**Bile acids in human colonic mucosal biopsies from adults at risk for colorectal cancer**

Colonic mucosal biopsies were taken from adults at elevated risk of colorectal cancer at the start of a 90-day trial, before they began daily calcium, a calcium-rich multimineral supplement or a maltodextrin placebo. Bile acids were measured by targeted liquid chromatography with triple-quadrupole mass spectrometry. The liver makes primary bile acids such as cholic acid, often conjugated to glycine or taurine, and gut bacteria deconjugate and dehydroxylate them into secondary bile acids such as deoxycholic acid, which has been linked to colorectal cancer risk.

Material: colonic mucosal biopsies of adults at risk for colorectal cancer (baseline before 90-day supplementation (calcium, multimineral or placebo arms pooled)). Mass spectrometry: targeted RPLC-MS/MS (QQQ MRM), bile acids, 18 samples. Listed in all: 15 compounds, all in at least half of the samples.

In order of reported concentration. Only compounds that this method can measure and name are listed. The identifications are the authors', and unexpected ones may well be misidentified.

Deoxycholic acid
Cholic acid
Taurodeoxycholic acid
Taurochenodeoxycholic acid
Glycodeoxycholic acid
Glycochenodeoxycholic acid
Taurohyodeoxycholic acid or Tauroursodeoxycholic acid
Taurocholic acid
Omega-muricholic acid
3a,7a,12a-Trihydroxycholestanoic acid
Tauromuricholic acid
Glycoursodeoxycholic acid
Glycohyodeoxycholic acid
Hyocholic acid [detected in 15 of 18]
Glycocholic acid [detected in 17 of 18]

Deoxycholic acid, a secondary bile acid formed by bacterial 7α-dehydroxylation of cholic acid, far exceeds every other bile acid measured, in keeping with heavy microbial processing in the colon. Its primary precursor cholic acid and most glycine and taurine conjugates are each present at around a hundredth of its level or less. Biopsies carry adherent mucus and luminal material, so part of the signal may come from colonic contents rather than the tissue itself.